# Coprox (Oxygen-dependent coproporphyrinogen-III oxidase), Drosophila melanogaster

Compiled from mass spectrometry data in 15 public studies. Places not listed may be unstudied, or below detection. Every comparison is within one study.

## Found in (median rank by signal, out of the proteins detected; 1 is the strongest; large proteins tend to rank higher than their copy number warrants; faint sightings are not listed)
- S2R+ cells [#370 of 4200 (1 study)]
- flight muscle [#440 of 2200 (1 study)]
- testis [#1100 of 5700 (1 study)]
- midgut [#740 of 1900 (2 studies, 480 to 990)]
- S2 cells (Drosophila melanogaster with Cricket paralysis virus) [#790 of 1400 (1 study)]
- head [#1600 of 5300 (3 studies, 1600 to 2000)]
- S2 cells [#830 of 1400 (1 study)]
- female reproductive tract [#940 of 1700 (1 study)]
- whole body [#1600 of 4900 (2 studies, 1300 to 2000)]
- male accessory gland [#1000 of 1600 (1 study)]

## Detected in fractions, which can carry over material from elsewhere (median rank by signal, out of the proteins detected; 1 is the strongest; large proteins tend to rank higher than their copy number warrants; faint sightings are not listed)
- L2-4 cells, membranes [#750 of 3900 (1 study)]
- L2-4 cells, soluble nuclear extract [#750 of 3800 (1 study)]
- L2-4 cells, cytoplasm [#780 of 3300 (1 study)]
- L2-4 cells, chromatin [#910 of 3400 (1 study)]
- S2 cells, lipid droplets [#1000 of 4100 (1 study)]

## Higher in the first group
- POLγ exonuclease-deficient mtDNA mutator vs tamas wild-type control, in whole third instar Drosophila melanogaster larvae: 1.5x (n=4)

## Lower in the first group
- salm knockdown vs wild type, in indirect flight muscles of adult Drosophila melanogaster: 1.8x (n=2)
- 0 h RPF vs -4 h RPF, in midguts of w1118 Drosophila melanogaster animals: 1.6x (n=4)

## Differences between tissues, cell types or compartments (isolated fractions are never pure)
- jump muscle vs flight muscle, in Drosophila melanogaster: 3x lower (n=2)